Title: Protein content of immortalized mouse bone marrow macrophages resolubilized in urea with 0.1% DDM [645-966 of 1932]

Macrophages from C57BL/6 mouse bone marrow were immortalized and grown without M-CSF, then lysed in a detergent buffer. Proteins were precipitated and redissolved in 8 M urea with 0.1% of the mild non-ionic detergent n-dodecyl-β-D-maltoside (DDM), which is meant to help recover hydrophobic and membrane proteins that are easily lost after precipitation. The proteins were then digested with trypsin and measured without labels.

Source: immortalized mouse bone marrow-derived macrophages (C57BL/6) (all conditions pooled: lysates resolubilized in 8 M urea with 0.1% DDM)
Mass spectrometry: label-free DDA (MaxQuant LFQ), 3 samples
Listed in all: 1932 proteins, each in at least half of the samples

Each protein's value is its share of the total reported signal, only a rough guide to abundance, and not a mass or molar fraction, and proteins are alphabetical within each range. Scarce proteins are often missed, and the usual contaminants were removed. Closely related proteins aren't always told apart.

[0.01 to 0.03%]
Abi1 [Q8CBW3]
Acot2 [Q9QYR9]
Acta1/Actc1/Actg2/… [P68134]
Actl6a [Q9Z2N8]
Actr1a [P61164]
Adk [P55264]
Adss2 [P46664]
Agps [Q8C0I1]
Ak3 [Q9WTP7]
Akr1b8 [P45377]
Aldh16a1 [Q571I9]
Aldh9a1 [Q9JLJ2]
Alyref [O08583]
Ankfy1 [Q810B6]
Anp32b [Q9EST5]
Anpep [P97449]
Anxa11 [P97384]
Anxa6 [P14824]
Apbb1ip [Q8R5A3]
Arcn1 [Q5XJY5]
Arfip1 [G5E8V9]
Arhgap1 [Q5FWK3]
Arhgdib [Q61599]
Arl8b [Q9CQW2]
Arpc5 [Q9CPW4]
Arrb1 [Q8BWG8]
Asl [Q91YI0]
Atad3a [Q925I1]
Atg3 [Q9CPX6]
Atp2a2 [O55143]
Atp5f1c [Q91VR2]
Atp5f1d [Q9D3D9]
Atp5f1e [P56382]
Atp5me [Q06185]
Atp5mk [Q78IK2]
Bin1 [O08539]
Blmh [Q8R016]
Bub3 [Q9WVA3]
Bzw2 [Q91VK1]
C1qb [P14106]
C1qc [Q02105]
C5ar1 [P30993]
Cad [B2RQC6]
Camk2d [Q6PHZ2]
Caprin1 [Q60865]
Cars1 [Q9ER72]
Cast [P51125]
Cbr1 [P48758]
Ccar2 [Q8VDP4]
Ccs [Q9WU84]
Chmp1a [Q921W0]
Chmp1b1/Chmp1b2 [Q99LU0]
Ckap4 [Q8BMK4]
Clpp [O88696]
Cmpk2 [Q3U5Q7]
Coasy [Q9DBL7]
Comtd1 [Q8BIG7]
Cops8 [Q8VBV7]
Cox6b1 [P56391]
Cox7c [P17665]
Cpne1 [Q8C166]
Cryzl1 [Q921W4]
Csde1 [Q91W50]
Ctnnd1 [P30999]
Ctsl [P06797]
Cyb5r3 [Q9DCN2]
Cyfip1 [Q7TMB8]
Dctn1 [O08788]
Ddrgk1 [Q80WW9]
Ddx1 [Q91VR5]
Ddx39a [Q8VDW0]
Ddx46 [Q569Z5]
Degs1 [O09005]
Dek [Q7TNV0]
Dhrs1 [Q99L04]
Dhx15 [O35286]
Dhx9 [O70133]
Dock2 [Q8C3J5]
Dock8 [Q8C147]
Drg1 [P32233]
Dync1li1 [Q8R1Q8]
Echs1 [Q8BH95]
Eef1e1 [Q9D1M4]
Eif1 [P48024]
Eif1ad [Q3THJ3]
Eif2a [Q8BJW6]
Eif2b5 [Q8CHW4]
Eif3e [P60229]
Eif3f [Q9DCH4]
Eif3g [Q9Z1D1]
Eif4e [P63073]
Eif4g2 [Q62448]
Eif5 [P59325]
Eif6 [O55135]
Emd [O08579]
Ergic1 [Q9DC16]
Erp44 [Q9D1Q6]
Etf1 [Q8BWY3]
FAM120A [Q6A0A9]
Fam162a [Q9D6U8]
Farsa [Q8C0C7]
Fbl [P35550]
Fdps [Q920E5]
Fgd3 [O88842]
Fkbp15 [Q6P9Q6]
Fmnl1 [Q9JL26]
Fv4 [P10404]
Fxyd5 [P97808]
Fyb1 [O35601]
G3bp1 [P97855]
Galk1 [Q9R0N0]
Gars1 [Q9CZD3]
Gatd3 [Q9D172]
Gcn1 [E9PVA8]
Gfm1 [Q8K0D5]
Glg1 [Q61543]
Glrx [Q9QUH0]
Gmfg [Q9ERL7]
Gnas [Q6R0H7]
Gnb1 [P62874]
Golga4 [Q91VW5]
Gsdmd [Q9D8T2]
Gyg1 [Q9R062]
Hadh [Q61425]
Hagh [Q99KB8]
Hexa [P29416]
Hk2 [O08528]
Hmgcl [P38060]
Hnrnph2 [P70333]
Hnrnpl [Q8R081]
Hp1bp3 [Q3TEA8]
Hsd17b10 [O08756]
Hsd17b12 [O70503]
Idh3b [Q91VA7]
Ifi204 [P0DOV2]
Ifi207 [E9Q3L4]
Igf2bp3 [Q9CPN8]
Impa1 [O55023]
Inpp5d [Q9ES52]
Irgm1 [Q60766]
Itgb1 [P09055]
Kctd12 [Q6WVG3]
Kif5b [Q61768]
Kpna2 [P52293]
Lamtor1 [Q9CQ22]
Larp1 [Q6ZQ58]
Larp4 [Q8BWW4]
Lgals3bp [Q07797]
Limd2 [Q8BGB5]
Lman1 [Q9D0F3]
Lrrc47 [Q505F5]
Lrrc59 [Q922Q8]
M6pr [P24668]
Macf1 [Q9QXZ0]
Map4 [P27546]
Mapk1 [P63085]
Mapkapk2 [P49138]
Mapre1 [Q61166]
Mars1 [Q68FL6]
Mat2a [Q3THS6]
Mat2b [Q99LB6]
Mcm5 [P49718]
Mcm6 [P97311]
Mpp1 [P70290]
Mrpl11 [Q9CQF0]
Mrpl39 [Q9JKF7]
Mrpl53 [Q9D1H8]
Mrps2 [Q924T2]
Mrps23 [Q8VE22]
Mrps5 [Q99N87]
Mta2 [Q9R190]
Mtco2 [P00405]
Mthfd2 [P18155]
Myg1 [Q9JK81]
Myl6 [Q60605]
Myo1c [Q9WTI7]
Myo1f [P70248]
Myo5a [Q99104]
Naa15 [Q80UM3]
Nampt [Q99KQ4]
Nans [Q99J77]
Ncf2 [O70145]
Ndufa10 [Q99LC3]
Ndufa2 [Q9CQ75]
Ndufa9 [Q9DC69]
Ndufs1 [Q91VD9]
Ndufs2 [Q91WD5]
Nfs1 [Q9Z1J3]
Niban1 [Q3UW53]
Niban2 [Q8R1F1]
Nisch [Q80TM9]
Npepl1 [Q6NSR8]
Npepps [Q11011]
Nsf [P46460]
Nsfl1c [Q9CZ44]
Nudc [O35685]
Nudt21 [Q9CQF3]
Numa1 [E9Q7G0]
Nup93 [Q8BJ71]
Nutf2 [P61971]
Oas1a [P11928]
Oat [P29758]
Ola1 [Q9CZ30]
P4ha1 [Q60715]
Pabpn1 [Q8CCS6]
Pdhb [Q9D051]
Pdlim5 [Q8CI51]
Pebp1 [P70296]
Pepd [Q11136]
Pes1 [Q9EQ61]
Pfas [Q5SUR0]
Pfdn2 [O70591]
Pfdn6 [Q03958]
Pgam5 [Q8BX10]
Pip4k2a [O70172]
Pitpna [P53810]
Plin3 [Q9DBG5]
Plpbp [Q9Z2Y8]
Pmm2 [Q9Z2M7]
Pmpca [Q9DC61]
Pnpt1 [Q8K1R3]
Ppm1g [Q61074]
Ppp1r18 [Q8BQ30]
Ppp2ca/Ppp2cb [P63330]
Ppp2r2a [Q6P1F6]
Prdx3 [P20108]
Prkar1a [Q9DBC7]
Prpf8 [Q99PV0]
Prps2 [Q9CS42]
Psmc3 [O88685]
Psmd12 [Q9D8W5]
Psmd3 [P14685]
Psmd4 [O35226]
Psmd6 [Q99JI4]
Psme3 [P61290]
Psph [Q99LS3]
Ptges3 [Q9R0Q7]
Purb [O35295]
Pycard [Q9EPB4]
Q91V76 – Ester hydrolase C11orf54 homolog
Qdpr [Q8BVI4]
Rab11fip5 [Q8R361]
Rab6a/Rab6b [P35279]
Rab8b [P61028]
Rars1 [Q9D0I9]
Rbbp7 [Q60973]
Rhoc [Q62159]
Rnf213 [E9Q555]
Rpl22l1 [Q9D7S7]
Rps15 [P62843]
Rsl1d1 [Q8BVY0]
Sae1 [Q9R1T2]
Samhd1 [Q60710]
Scamp3 [O35609]
Sdcbp [O08992]
Sec22b [O08547]
Sec23b [Q9D662]
Sf3a1 [Q8K4Z5]
Sfxn1 [Q99JR1]
Sh3bgrl [Q9JJU8]
Sh3glb1 [Q9JK48]
Siglec1 [Q62230]
Slk [O54988]
Slx9 [P58468]
Smap [Q9R0P4]
Smc1a [Q9CU62]
Snrnp70 [Q62376]
Sp110 [Q8BVK9]
Specc1 [Q5SXY1]
Sqor [Q9R112]
Srsf2 [Q62093]
Srsf3 [P84104]
Stat1 [P42225]
Stat6 [P52633]
Stk24 [Q99KH8]
Strap [Q9Z1Z2]
Stx7 [O70439]
Stxbp1 [O08599]
Sucla2 [Q9Z2I9]
Suclg2 [Q9Z2I8]
Supt16h [Q920B9]
Syncrip [Q7TMK9]
Taok3 [Q8BYC6]
Tapbp [Q9R233]
Tcea1 [P10711]
Tcirg1 [Q9JHF5]
Tes [P47226]
Tfrc [Q62351]
Thop1 [Q8C1A5]
Tmod3 [Q9JHJ0]
Tpd52l2 [Q9CYZ2]
Tpp2 [Q64514]
Tpr [F6ZDS4]
Tpt1 [P63028]
Trap1 [Q9CQN1]
Trmt112 [Q9DCG9]
Tsnax [Q9QZE7]
Tuba4a [P68368]
Twf2 [Q9Z0P5]
Uba2 [Q9Z1F9]
Ube2d3/Ube2d2 [P61079]
Ubxn1 [Q922Y1]
Ubxn4 [Q8VCH8]
Ugp2 [Q91ZJ5]
Upf1 [Q9EPU0]
Usp5 [P56399]
Vapb [Q9QY76]
Vav1 [P27870]
Vbp1 [P61759]
Vcl [Q64727]
Vdac3 [Q60931]
Vps16 [Q920Q4]
Vps35 [Q9EQH3]
Wars1 [P32921]
Was [P70315]
Wasf2 [Q8BH43]
Wipf1 [Q8K1I7]
Xrn2 [Q9DBR1]
Zc3h11a [Q6NZF1]
Zpr1 [Q62384]
Zranb2 [Q9R020]
Zyx [Q62523]